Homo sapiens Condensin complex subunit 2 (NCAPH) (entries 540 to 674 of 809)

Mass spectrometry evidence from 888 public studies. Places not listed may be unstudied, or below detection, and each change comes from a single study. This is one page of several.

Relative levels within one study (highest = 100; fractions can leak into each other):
- RPMI-7951 cells 100, SH-4 cells 94, SK-MEL-1 cells 66, A375 cells 56, down to SK-MEL-3 cells 28
- KYSE-270 cells 100, COR-L24 cells 88, SU.86.86 cells 60, TT cells 44
- HFE cells 100, NUGC cells 33
- induced pluripotent stem cells 100, HUVEC 13, iPSC-derived endothelial cells 10
- U2OS cells 100, HEK293T cells 74, RPE1 cells 67, HCT116 cells 47
- SNU-387 cells 100, PH5CH hepatocytes 59, HLE cells 38, Hep3B cells 35, down to HepG2 cells 13
- BLM cells 100, NCI-H2030 cells 63, LPS141 cells 60, Jurkat cells 59, down to MCF7 cells 37
- PANC-1 cells 100, SW1990 cells 80, MIA PaCa-2 cells 65, Panc 10.05 cells 57, down to AsPC-1 cells 35
- U2OS cells 100, HEK293 cells 76, Jurkat cells 52, MCF7 cells 51, down to LNCaP cells 6
- SNU-387 cells 100, PH5CH-LTm cells 60, PH5CH cells 59, PH5CM-LTb1 cells 55, down to HepG2 cells 13
- ES-2 cells 100, A2780 cells 99, IGROV1 cells 89, NIH:OVCAR-3 cells 78, down to CaOV3 cells 31
- bone marrow reticulocytes 100, reticulocytes 22
- fractions of neural stem cells: cytosol 100, whole 92, nucleus 49
- MDA-MB-231 cells 100, BT-549 cells 51, MCF10A cells 42
- fractions of MDA-MB-231 cells: small extracellular vesicles 100, large extracellular vesicles 51, blebbisomes 46, motile vesicles 34

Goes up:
- human 22Rv1 prostate cancer cells vs human RWPE-1 benign prostate epithelial cells; 22Rv1 prostate cancer cells vs benign RWPE-1 cells, both in MEM: 1.9× (n=3)
- human 22Rv1 prostate cancer cells expressing CRISPRi; PTGES3 CRISPRi knockdown vs control sgRNA: 1.5× (n=3)
- primary B cells isolated from human peripheral blood and cultured; EBV infection (2 days) vs uninfected: 1.4× (n=3)
- primary B cells isolated from human peripheral blood and cultured; EBV infection (4 days) vs uninfected: 13× (n=3)
- primary B cells isolated from human peripheral blood and cultured; EBV infection (7 days) vs uninfected: 15× (n=3)
- primary B cells isolated from human peripheral blood and cultured; EBV infection (14 days) vs uninfected: 13× (n=3)
- primary B cells isolated from human peripheral blood and cultured; EBV infection (28 days) vs uninfected: 13× (n=3)
- human bone marrow reticulocytes vs human circulating reticulocytes isolated from peripheral blood; bone marrow (immature) reticulocytes vs circulating reticulocytes: 4.3× (n=4)
- human Calu-3 cells; SARS-CoV-2 infection (24 h) vs mock: 1.4× (n=3)
- colorectal carcinoma tissue vs colorectal adenoma tissue; colorectal cancer vs adenoma: 1.5× (n=30)
- embryoid bodies differentiated from human hi12 iPSCs vs human hi12 induced pluripotent stem cells; embryoid bodies vs iPSCs: 1.3× (n=3)
- human induced pluripotent stem cells 201B7 vs human dermal fibroblasts HDF1388 in culture; iPSC 201B7 vs parental dermal fibroblasts: 4.6× (n=3)
- small extracellular vesicles from the supernatant of human iPSC-derived astrocytes; JC polyomavirus infection (day 14) vs mock infection: 12× (n=4)
- small extracellular vesicles from the supernatant of human iPSC-derived astrocytes; JC polyomavirus infection (day 21) vs mock infection: 14× (n=4)
- small extracellular vesicles from the supernatant of human iPSC-derived astrocytes; JC polyomavirus infection (day 28) vs mock infection: quantified only in JCPyV D28 (n=4)
- human induced pluripotent stem cells differentiated into keratinocytes in culture; passage 0 vs day 17 of differentiation: 2× (n=5)
- early-stage non-small cell lung cancer tumours; squamous cell carcinoma vs adenocarcinoma: 1.7× (n=32)
- early-stage non-small cell lung cancer tumours; large cell carcinoma vs adenocarcinoma: 1.5× (n=22)
- early-stage non-small cell lung cancer tumours; large cell neuroendocrine carcinoma vs adenocarcinoma: 2.3× (n=10)
- laser-microdissected cells from FFPE lymph node tissue of a patient with composite lymphoma; classical Hodgkin lymphoma cells vs germinal centre B cells: quantified only in cHL (n=4, technical repeats)
- laser-microdissected cells from FFPE lymph node tissue of a patient with composite lymphoma; classical Hodgkin lymphoma cells vs small lymphocytic lymphoma cells: quantified only in cHL (n=4, technical repeats)
- human MDA-MB-231 breast cancer cells vs human MCF-10A breast epithelial cells; MDA-MB-231 triple-negative breast cancer cells vs non-tumorigenic MCF-10A cells: 2.3× (n=9)
- human OV231 ovarian cancer cells; wheldone (1 µM, 24 h) vs DMSO: 2.8× (n=3)
- human OVCAR3 ovarian cancer cells; wheldone (1 µM, 24 h) vs DMSO: 1.9× (n=3)
- neurons differentiated from human pluripotent stem cells; fragile X syndrome vs control: 1.7× (n=4)
- human RD embryonal rhabdomyosarcoma cells; STAU1 knockdown vs control: 2.2× (n=3)
- primary human retinal endothelial cells; miR-143 mimic vs scrambled control miRNA: 1.6× (n=4)
- human induced pluripotent stem cell-derived retinal pigment epithelium monolayers; 48 h after enzymatic dissociation vs undissociated monolayer: 2.5× (n=3)
- human RPE1 cells arrested in G1 with palbociclib; palbociclib alone (enlarged) vs palbociclib plus Torin1 for 6 days: 1.8× (n=3)
- human RPE1 cells arrested in G1 with palbociclib; enlarged cells vs contact-inhibited cells, both in palbociclib for 6 days: 1.8× (n=3)
- human RWPE-1 benign prostate epithelial cells; KSFM vs MEM culture medium in RWPE-1 cells: 1.7× (n=3)
- PMA-differentiated human THP-1 macrophages; MVA infection with cytosine arabinoside (12 h) vs mock-infected (12 h): 1.3× (n=2)

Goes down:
- human 1BR3-hTERT immortalized fibroblasts; 6 Gy irradiation (48 h) vs untreated, in PBRM1 knockout cells: 1.6× (n=2)
- human 22Rv1 prostate cancer cells; PeS-9 (4 µM, 48 h) vs DMSO vehicle: 2.4× (n=3)
- human A549 lung carcinoma cells (lysate); actinomycin D + nutlin-3a vs untreated: 5× (n=3)
- human A549 lung adenocarcinoma cells; bleomycin (60 ug/mL, 72 h) vs DMSO control: 4.1× (n=5)
- human A549 lung adenocarcinoma cells; dexamethasone (1 µM, 48 h) vs untreated: 1.8× (n=4)
- human A549 lung carcinoma cells; cisplatin vs dimethylformamide vehicle: 2.7× (n=5)
- human A549 lung carcinoma cells; 4 Gy ionizing radiation vs unirradiated, both PRDX6 knockdown: 2.3× (n=3)
- human A673 Ewing sarcoma cells with doxycycline-inducible EWSR1-FLI1 shRNA; doxycycline-induced EWSR1-FLI1 knockdown vs untreated: 1.9× (n=3)
- differentiated polarized monolayers of human ARPE-19 cells; LPS (24 h) vs untreated: 1.3× (n=3)
- human ASC/TERT1 adipose-derived mesenchymal stem cells carrying an empty vector; osteogenic induction for 14 days vs growth medium (day 0), mock control cells: 1.7× (n=3)
- human ASC/TERT1 adipose-derived mesenchymal stem cells carrying a control shRNA vector; osteogenic induction for 14 days vs growth medium (day 0), control shRNA cells: 1.9× (n=3)
- human BT-12 atypical teratoid/rhabdoid tumor cells; KIF3A knockdown vs control siRNA: 2.2× (n=4)
- human CD4+ T cells infected in vitro with wild-type HIV-1; tazemetostat vs DMSO, wild-type HIV-1 infection: 2.2× (n=6)
- human cerebral organoids derived from stem cells; day 25 vs day 0 of differentiation: 1.4× (n=4)
- human cerebral organoids derived from stem cells; day 43 vs day 0 of differentiation: 1.5× (n=4)
- human cerebral organoids derived from stem cells; day 70 vs day 0 of differentiation: 2.4× (n=4)
- human cerebral organoids derived from stem cells; day 120 vs day 0 of differentiation: 2.9× (n=4)
- differentiated epithelial cells of human colon organoids grown in vitro vs stem cells of human colon organoids grown in vitro; differentiated cells vs stem cells: 1.5× (n=3)
- 10-week cortical organoids differentiated from human induced pluripotent stem cells vs human induced pluripotent stem cells (UCLiOO017-A-1 line); cortical organoids (IDMA medium) vs undifferentiated iPSCs: 41× (n=3)
- 10-week cortical organoids differentiated from human induced pluripotent stem cells vs human induced pluripotent stem cells (UCLiOO017-A-1 line); cortical organoids (BrainPhys medium) vs undifferentiated iPSCs: 41× (n=3)
- cultured human cells; covalent PIN1 inhibitor CL41 vs DMSO: 1.4× (n=2)
- cultured human cells; covalent PIN1 inhibitor CL71 vs DMSO: 1.3× (n=2)
- human neural stem cells differentiated in culture for 14 days vs human neural stem cells in culture; 14 days of differentiation (PBS) vs undifferentiated: 2× (n=3)
- embryoid bodies differentiated from human HS980 embryonic stem cells vs human HS980 embryonic stem cells; embryoid body differentiation vs undifferentiated stem cells: 1.5× (n=3)
- patient-derived GNS166 glioma stem cells cultured as adherent neural stem cell cultures; 5 µM FRB44 vs untreated: 1.8× (n=4)
- patient-derived GNS166 glioma stem cells cultured as adherent neural stem cell cultures; 5 µM FRB56 vs untreated: 1.8× (n=4)
- human GSC456 glioblastoma stem cells; YRDC knockdown vs control knockdown, both in high threonine medium: 1.8× (n=4)
- human HCC827 lung adenocarcinoma cells; gefitinib-resistant HCC827/GR vs parental HCC827: 2.5× (n=3)
- human HCT116 cells; indisulam (24 h) vs DMSO: 1.5× (n=6)
- human HEK293 wild-type cells; hypoxia (1% O2, 1 week) vs normoxia (21% O2): 1.7× (n=3)
- human HepG2 cells; simvastatin (25 µM, 48 h) vs vehicle control: quantified only in control (n=3, technical repeats)
- human HL-60 clone 15 cells; sodium butyrate (0.5 mM, 5 days) vs undifferentiated: 2.1× (n=4)
- human HMC3 microglial cells; narciclasine (24 h) vs DMSO: 1.9× (n=3)
- human HT29 colorectal cancer cells; PHD2 and GSTP1 double knockout vs control: 2.6× (n=3)
- human HT-29 colorectal adenocarcinoma cells; 50 µM mitragynine (24 h) vs DMSO vehicle: quantified only in vehicle control (n=5)
- human hTERT RPE-1 retinal pigment epithelial cells; ionizing radiation-induced senescence vs proliferating cells: 6.9× (n=4)
- secretome (conditioned medium) of human Huh-7 cells; 5 uM alpha-amanitin (24 h) vs DMSO control: 1.4× (n=2)
- human imBMEP-A immortalized bone marrow erythroid progenitor cells; day 7 vs day 0 of differentiation: 15× (n=8)
- NP-40-insoluble fraction of human IMR90 lung fibroblasts; replicative senescent vs proliferative: 2× (n=4)
- NP-40-insoluble fraction of human IMR90 lung fibroblasts; replicative senescent vs proliferative, both ATP-supplemented: 2.2× (n=4)
- NP-40-soluble fraction of human IMR90 lung fibroblasts; replicative senescent vs proliferative: 2× (n=4)
- NP-40-soluble fraction of human IMR90 lung fibroblasts; replicative senescent vs proliferative, both ATP-supplemented: 2.2× (n=4)
- total lysate of human IMR90 lung fibroblasts; replicative senescent vs proliferative: 2.1× (n=4)
- proliferative early-passage human IMR90 lung fibroblasts; Inflachromene (5 days) vs untreated: 7.1× (n=3)
- proliferative early-passage human IMR90 lung fibroblasts; serum starvation (0.01% FBS, 1 day) vs complete medium: 2.9× (n=3)
- human IMR90 lung fibroblasts; replicative senescence vs proliferative cells: 1.7× (n=4)
- human IMR90 lung fibroblasts; replicative senescence vs proliferative: 1.5× (n=4)
- human IMR90 lung fibroblasts; replicative senescence vs proliferative, both treated with 8 uM Bortezomib for 4 h: 1.6× (n=4)
- induced hepatocytes differentiated from human iPSCs in culture vs human induced pluripotent stem cells; induced hepatocytes vs iPSCs, both control: 2.4× (n=5)
- human hiPSC-derived Ngn2-induced neurons vs human hiPSCs; Ngn2-induced neurons (18 days) vs hiPSCs: 6.6× (n=2)
- H9 human embryonic stem cells differentiating into induced neurons by NGN2 induction; day 8 vs day 0 of neuronal differentiation: 1.7× (n=2)
- H9 human embryonic stem cells differentiating into induced neurons by NGN2 induction; day 10 vs day 0 of neuronal differentiation: 1.8× (n=2)
- H9 human embryonic stem cells differentiating into induced neurons by NGN2 induction; day 12 vs day 0 of neuronal differentiation: 1.9× (n=2)
- human iPSC-derived NGN2-induced glial-free excitatory neurons (igNeurons) differentiated from iPSCs; 9 days of differentiation vs undifferentiated iPSCs: quantified only in iPSC day 0 (n=3)
- human iPSC-derived NGN2-induced glial-free excitatory neurons (igNeurons) differentiated from iPSCs; day 40 neurons vs undifferentiated iPSCs: quantified only in iPSC day 0 (n=3)
- human iPSC-derived cells carrying doxycycline-inducible NGN2, cultured feeder-free; day 7 of neuronal induction vs undifferentiated iPSCs: 10× (n=3)
- human iPSC-derived cells carrying doxycycline-inducible NGN2, cultured feeder-free; day 14 of neuronal induction vs undifferentiated iPSCs: 3.8× (n=3)
- human iPSC-derived cardiomyocytes; day 60 vs day 5 of maturation, wild type: 8.8× (n=3)
- human iPSC-derived cardiomyocytes; day 60 vs day 5 of maturation, cTnC D65A mutant: 10× (n=3)
- human iPSC-derived endothelial cells vs human induced pluripotent stem cells; iPSC-derived endothelial cells (day 21) vs undifferentiated iPSCs: 9.8× (n=3)
- human induced pluripotent stem cells differentiated into keratinocytes in culture; day 17 of differentiation vs day 0: 3.7× (n=5)
- human KOLF2.1J iPSCs differentiated into neurons in culture; day 7 of neuronal differentiation vs undifferentiated iPSCs: 8.2× (n=5)
- human KOLF2.1J iPSCs differentiated into neurons in culture; day 10 of neuronal differentiation vs undifferentiated iPSCs: 20× (n=5)
- human KOLF2.1J iPSCs differentiated into neurons in culture; day 14 of neuronal differentiation vs undifferentiated iPSCs: 14× (n=5)
- human KOLF2.1J iPSCs differentiated into neurons in culture; day 21 of neuronal differentiation vs undifferentiated iPSCs: 14× (n=5)
- human KOLF2.1J iPSCs differentiated into neurons in culture; day 28 of neuronal differentiation vs undifferentiated iPSCs: 19× (n=5)
- human NGN3-inducible iPSC-derived neurons (NGN3m line) differentiated in culture; day 5 vs day 0 of doxycycline-induced NGN3 differentiation: 2.8× (n=3)
- human NGN3-inducible iPSC-derived neurons (NGN3m line) differentiated in culture; day 5 vs day 3 of doxycycline-induced NGN3 differentiation: 2.4× (n=3)
- human Ff-I01 iPSCs differentiated into hepatocyte-like cells in 2D culture; day 4 of differentiation vs day 0 iPSCs: 1.7× (n=2)
- human Ff-I01 iPSCs differentiated into hepatocyte-like cells in 2D culture; day 7 of differentiation vs day 0 iPSCs: 3.3× (n=3)
- human Ff-I01 iPSCs differentiated into hepatocyte-like cells in 2D culture; day 9 of differentiation vs day 0 iPSCs: 3.5× (n=3)
- human Ff-I01 iPSCs differentiated into hepatocyte-like cells in 2D culture; day 11 of differentiation vs day 0 iPSCs: 4.3× (n=3); this study has 3 more such comparisons
- human jejunal enteroids derived from adult stem cells; basal-out suspension culture vs Matrigel culture, both in differentiation medium for 6 days: 4.9× (n=4)
- human jejunal enteroids derived from adult stem cells; apical-out suspension culture vs Matrigel culture, both in differentiation medium for 6 days: quantified only in Matrigel enteroids (n=4)
- human K562 cells with SNORD127 gene inactivated; PMA vs untreated, in SNORD127-inactivated cells: 1.9× (n=3)
- human K562 cells with SNORD98 gene inactivated; PMA vs untreated, in SNORD98-inactivated cells: 1.6× (n=4)
- human K562 cells with SNORD91A gene inactivated; PMA vs untreated, in SNORD91A-inactivated cells: 1.8× (n=4)
- immortalized human KM155C25 skeletal muscle satellite cells; differentiation day 1 (24 h) vs proliferating myoblasts (day -1): 1.5× (n=3)
- immortalized human KM155C25 skeletal muscle satellite cells; differentiation day 2 (48 h) vs proliferating myoblasts (day -1): 2.2× (n=3)
- immortalized human KM155C25 skeletal muscle satellite cells; differentiation day 3 (72 h) vs proliferating myoblasts (day -1): 2.6× (n=3)
- immortalized human KM155C25 skeletal muscle satellite cells; differentiation day 4 (96 h) vs proliferating myoblasts (day -1): 3× (n=3)
- human LNCaP cells grown in charcoal-stripped serum medium; 10 nM R1881 vs ethanol vehicle: 5.5× (n=3)
- human MCF7 breast cancer cells; STARD7 shRNA knockdown vs control shRNA: 2× (n=3)
- human MDA-MB-231 breast cancer cells; palbociclib (7 days) vs DMSO, in serum-containing medium: 2.7× (n=2)
- human MDA-MB-231 breast cancer cells; palbociclib (7 days) vs DMSO, serum-free medium for the last 24 h: 2.5× (n=3)
- serum-free culture medium of human MDA-MB-231 breast cancer cells; palbociclib (7 days) vs DMSO: 2× (n=3)
- Mel-167 circulating melanoma tumor cell line with doxycycline-inducible CTTN shRNA; doxycycline-induced CTTN knockdown vs uninduced: 2.1× (n=3)
- human MHH-ES-1 Ewing sarcoma cells with doxycycline-inducible EWSR1-FLI1 shRNA; doxycycline-induced EWSR1-FLI1 knockdown vs untreated: 2.5× (n=3)